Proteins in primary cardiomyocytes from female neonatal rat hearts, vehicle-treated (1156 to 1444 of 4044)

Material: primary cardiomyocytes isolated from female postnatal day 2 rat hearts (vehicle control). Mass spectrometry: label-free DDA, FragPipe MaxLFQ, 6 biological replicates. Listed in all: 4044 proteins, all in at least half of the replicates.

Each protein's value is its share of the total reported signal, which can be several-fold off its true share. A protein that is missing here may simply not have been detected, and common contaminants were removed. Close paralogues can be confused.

1156. Ube2v2  0.013%
1157. Cacybp  0.013%
1158. Brd9  0.013%, detected in 5 of 6
1159. Mtch2  0.013%, detected in 5 of 6
1160. Cpsf6  0.013%
1161. Aldh4a1  0.013%
1162. Eprs  0.013%
1163. Mrps26  0.013%
1164. Nampt  0.013%
1165. Fkbp9  0.013%
1166. Gstm1  0.013%
1167. Eif3l  0.013%
1168. Rbm38  0.013%, detected in 5 of 6
1169. rCG_35269  0.012%
1170. Dync1i2  0.012%
1171. Hpcal1  0.012%
1172. Icam1  0.012%
1173. Lsm8  0.012%, detected in 5 of 6
1174. Emd  0.012%
1175. Lnpep  0.012%
1176. Hmgb3  0.012%, detected in 5 of 6
1177. Sec22b  0.012%
1178. Lpp  0.012%
1179. rCG_20129  0.012%, detected in 5 of 6
1180. Snx6  0.012%, detected in 5 of 6
1181. Ostf1  0.012%, detected in 5 of 6
1182. Nudt5  0.012%
1183. Ddb1  0.012%
1184. Chmp5  0.012%
1185. C19h1orf198  0.012%
1186. Vps35  0.012%
1187. Ddah2  0.012%
1188. Atp1a3  0.012%, detected in 5 of 6
1189. rCG_30666  0.012%
1190. Ssr3  0.012%, detected in 5 of 6
1191. Mlec  0.012%
1192. Ubl4a  0.012%
1193. rCG_60999  0.012%, detected in 5 of 6
1194. Ugp2  0.012%
1195. Cavin4  0.012%
1196. Lyrm4  0.012%
1197. Snx5_predicted  0.012%, detected in 5 of 6
1198. Stk24  0.012%
1199. Sgcb  0.012%
1200. Prmt1  0.012%
1201. Ppa2  0.012%
1202. rCG_58764  0.012%, detected in 5 of 6
1203. Psmd3  0.012%
1204. rCG_33416  0.012%
1205. Arfip1  0.012%, detected in 5 of 6
1206. Cacna2d1  0.012%
1207. Dab2  0.012%
1208. Actr2  0.012%
1209. Arl8a  0.012%
1210. Scamp3  0.012%
1211. Fabp4  0.012%
1212. Pygb  0.012%
1213. Rras2  0.012%
1214. Tars1  0.012%
1215. Ppic  0.012%, detected in 5 of 6
1216. rCG_24178  0.012%
1217. Gfm1  0.012%
1218. Hk2  0.012%
1219. Tmed5  0.012%, detected in 5 of 6
1220. Gpd1  0.012%
1221. Rexo2  0.012%
1222. Copg1  0.012%, detected in 5 of 6
1223. Stx4  0.012%
1224. Nars1  0.012%
1225. Itga9  0.012%, detected in 5 of 6
1226. Naga  0.012%, detected in 5 of 6
1227. Ncstn  0.012%
1228. Upp1  0.012%
1229. Synj2bp  0.012%, detected in 5 of 6
1230. Mrpl41  0.012%
1231. Mrpl43  0.012%
1232. Gart  0.012%
1233. rCG_56483  0.012%
1234. Gpx8  0.012%
1235. Gpx7  0.012%, detected in 5 of 6
1236. Plod2  0.012%
1237. Phgdh  0.012%
1238. Scamp2  0.012%, detected in 5 of 6
1239. Nedd4  0.012%
1240. rCG_59206  0.012%
1241. Pdcd10  0.012%, detected in 5 of 6
1242. Arpc2  0.012%
1243. Mprip  0.012%
1244. Fth1  0.012%, detected in 5 of 6
1245. Lmod2  0.012%
1246. rCG_49429  0.012%, detected in 5 of 6
1247. Sgcg  0.012%, detected in 5 of 6
1248. Psmd6  0.012%, detected in 5 of 6
1249. Stam  0.012%
1250. Mrpl50  0.011%
1251. Tgfb1i1  0.011%
1252. Sgca  0.011%
1253. Gnai2  0.011%
1254. Rars1  0.011%
1255. Lsm12  0.011%
1256. Actg1  0.011%, detected in 5 of 6
1257. Rock2  0.011%
1258. Msrb3  0.011%, detected in 5 of 6
1259. Cnbp  0.011%, detected in 5 of 6
1260. Lamtor5  0.011%, detected in 4 of 6
1261. Cyb5b  0.011%, detected in 5 of 6
1262. Csnk2b  0.011%
1263. rCG_25777  0.011%
1264. RGD1563257_predicted  0.011%, detected in 5 of 6
1265. Fam136a  0.011%
1266. Rab10  0.011%, detected in 5 of 6
1267. Dnajc8  0.011%
1268. Eif3h  0.011%
1269. Raph1  0.011%
1270. Ahsa1  0.011%
1271. Vps4b  0.011%
1272. Btf3  0.011%, detected in 3 of 6
1273. Mapk1  0.011%
1274. Timm50  0.011%
1275. Srprb  0.011%
1276. Poglut1  0.011%, detected in 5 of 6
1277. Tmed4  0.011%, detected in 5 of 6
1278. Czib  0.011%, detected in 5 of 6
1279. Qars1  0.011%
1280. Cmc1  0.011%, detected in 5 of 6
1281. Ctnnb1  0.011%
1282. Mthfd2  0.011%
1283. Zfyve19  0.011%
1284. Dhx9  0.011%, detected in 5 of 6
1285. Lrrfip2  0.011%
1286. Coq7  0.011%
1287. Eif3e  0.011%
1288. Mrps23  0.011%
1289. Pabpc4  0.011%
1290. Mrps22  0.011%
1291. Rab14  0.011%
1292. Eif3b  0.011%
1293. Xpnpep1  0.011%, detected in 5 of 6
1294. Sec13  0.011%
1295. Copa  0.011%, detected in 5 of 6
1296. Myo1c  0.011%
1297. Kank2  0.011%, detected in 5 of 6
1298. Snap23  0.011%
1299. Pafah1b1  0.011%
1300. Mrps28  0.011%
1301. Adsl  0.011%
1302. Fat1  0.011%, detected in 5 of 6
1303. Tmod3  0.011%, detected in 5 of 6
1304. Arf5  0.011%
1305. Fbl  0.011%
1306. Vps29  0.011%
1307. Clic5  0.011%
1308. Mrpl49  0.011%
1309. Acaa1a  0.011%
1310. Tnks1bp1  0.011%
1311. Stom  0.011%
1312. Pon2  0.011%, detected in 5 of 6
1313. Mecr  0.011%, detected in 5 of 6
1314. Pbxip1  0.011%, detected in 5 of 6
1315. Lmnb2  0.011%
1316. Creld2  0.011%, detected in 5 of 6
1317. Aif1l  0.011%
1318. rCG_31649  0.011%
1319. Adrm1  0.011%
1320. Por  0.011%
1321. Cbx1  0.011%
1322. Srsf4  0.01%
1323. Vps28  0.01%
1324. C1h11orf58  0.01%
1325. RT1-CE5  0.01%
1326. Ganab_predicted  0.01%
1327. Dnajc7  0.01%, detected in 5 of 6
1328. Tph1  0.01%, detected in 4 of 6
1329. Jpt2  0.01%, detected in 5 of 6
1330. Luc7l3  0.01%
1331. Arcn1  0.01%
1332. Cbx5  0.01%
1333. Kpna4  0.01%
1334. Fhl3  0.01%
1335. Eif4a2  0.01%, detected in 5 of 6
1336. Snx1  0.01%
1337. Zc3h15  0.01%
1338. Sypl1  0.01%, detected in 5 of 6
1339. Col4a1  0.01%
1340. Vamp5  0.01%, detected in 5 of 6
1341. rCG_49407  0.01%
1342. Txnrd1  0.01%, detected in 5 of 6
1343. Ccdc47  0.01%, detected in 5 of 6
1344. Acyp1  0.01%
1345. Ugdh  0.01%
1346. Prdx4  0.01%
1347. Crtap  0.01%, detected in 5 of 6
1348. Ruvbl1  0.01%
1349. Pdcl3  0.01%
1350. Iqgap1  0.01%
1351. Arl8b  0.01%, detected in 5 of 6
1352. Tmem43  0.01%
1353. Synpo  0.01%
1354. rCG_34692  0.01%, detected in 3 of 6
1355. Stat3  0.01%
1356. Chchd6  0.01%
1357. Thop1  0.01%
1358. Atxn2l_predicted  0.01%, detected in 5 of 6
1359. Eef1e1  0.01%
1360. Txn2  0.01%, detected in 3 of 6
1361. Septin8  0.01%
1362. Rab2  0.01%
1363. Vps4a  0.0099%
1364. Pdlim4  0.0099%, detected in 5 of 6
1365. Alcam  0.0099%, detected in 5 of 6
1366. Srsf10  0.0099%
1367. rCG_62637  0.0099%, detected in 5 of 6
1368. Psph  0.0099%
1369. Dars1  0.0099%
1370. Copz1  0.0099%
1371. Tom1  0.0099%
1372. Safb  0.0099%
1373. rCG_57556  0.0098%
1374. Eif3d  0.0098%, detected in 5 of 6
1375. Wars1  0.0098%
1376. Pnp  0.0097%, detected in 5 of 6
1377. Tom1l2_predicted  0.0097%
1378. Mob1a  0.0097%, detected in 5 of 6
1379. Acin1  0.0097%
1380. rCG_45963  0.0097%, detected in 5 of 6
1381. Gls  0.0097%
1382. Sdf2  0.0097%
1383. Dbn1  0.0097%
1384. Pcca  0.0097%
1385. Bcat2  0.0097%
1386. Macrod1  0.0097%, detected in 5 of 6
1387. Obsl1  0.0097%
1388. U2surp  0.0096%, detected in 5 of 6
1389. Ndufaf4  0.0096%
1390. Arhgdib  0.0096%
1391. Ppm1a  0.0096%, detected in 5 of 6
1392. Acp2  0.0096%, detected in 5 of 6
1393. LOC120093168  0.0096%
1394. Sf3b5  0.0095%
1395. Ipo7  0.0095%
1396. Cops2  0.0095%, detected in 5 of 6
1397. Myh3  0.0095%, detected in 3 of 6
1398. Tcea1  0.0095%
1399. Bid  0.0095%, detected in 4 of 6
1400. Rsn  0.0095%
1401. Pin4  0.0095%
1402. Dynlt1  0.0095%, detected in 5 of 6
1403. rCG_47227  0.0095%
1404. Ppfibp1  0.0095%
1405. Cd151  0.0095%, detected in 5 of 6
1406. Dcakd  0.0094%, detected in 5 of 6
1407. Snrpe  0.0094%, detected in 5 of 6
1408. Grsf1  0.0094%, detected in 5 of 6
1409. Mapk14  0.0094%, detected in 5 of 6
1410. Pcbp3  0.0094%, detected in 3 of 6
1411. Cd47  0.0094%, detected in 5 of 6
1412. Mrps33  0.0094%, detected in 5 of 6
1413. Sar1b  0.0094%, detected in 5 of 6
1414. Uggt1  0.0093%
1415. Akr7a2  0.0093%
1416. Sae1  0.0093%
1417. Sec23a  0.0093%
1418. Ptpa  0.0093%, detected in 5 of 6
1419. Ctnna2  0.0093%, detected in 3 of 6
1420. Golga3  0.0093%
1421. Srp14  0.0093%, detected in 5 of 6
1422. Sec63  0.0092%, detected in 5 of 6
1423. Plin2  0.0092%
1424. Arl6ip2  0.0092%, detected in 5 of 6
1425. Sh2b1  0.0092%, detected in 4 of 6
1426. rCG_34113  0.0092%
1427. Lgmn  0.0092%, detected in 5 of 6
1428. Dmd  0.0092%
1429. Arfgap2  0.0092%
1430. Rai14  0.0092%
1431. Usp9x  0.0092%
1432. Rbm39  0.0092%, detected in 5 of 6
1433. Etf1  0.0091%
1434. Rpl39  0.0091%, detected in 3 of 6
1435. Rbms1  0.0091%
1436. Cnpy3  0.0091%
1437. Xpr1  0.0091%
1438. Myzap  0.0091%
1439. Col12a1  0.0091%, detected in 5 of 6
1440. rCG_34297  0.0091%, detected in 5 of 6
1441. Cherp  0.0091%, detected in 5 of 6
1442. rCG_24037  0.009%
1443. Fscn1  0.009%
1444. Aip  0.009%, detected in 5 of 6